Title: Helicobacter pylori flhF Flagellar biosynthesis protein FlhF [Q9ZM34]

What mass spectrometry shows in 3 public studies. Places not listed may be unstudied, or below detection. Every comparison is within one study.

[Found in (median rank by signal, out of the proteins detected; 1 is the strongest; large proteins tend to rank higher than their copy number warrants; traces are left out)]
• cultured cells | rank 610 of 1100 (3 studies, 480 to 720)

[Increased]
• trypsin shaving vs no trypsin, 10 min, unfixed cells [shaving supernatant of live Helicobacter pylori strain J99 cells]: 3-fold (n=4)
• trypsin shaving vs no trypsin, 20 min, unfixed cells [shaving supernatant of live Helicobacter pylori strain J99 cells]: 4.4-fold (n=4)
• trypsin shaving vs no trypsin, 30 min, unfixed cells [shaving supernatant of live Helicobacter pylori strain J99 cells]: 5.3-fold (n=4)
• trypsin shaving vs no trypsin, 10 min, PFA-fixed cells [shaving supernatant of live Helicobacter pylori strain J99 cells]: 4-fold (n=4)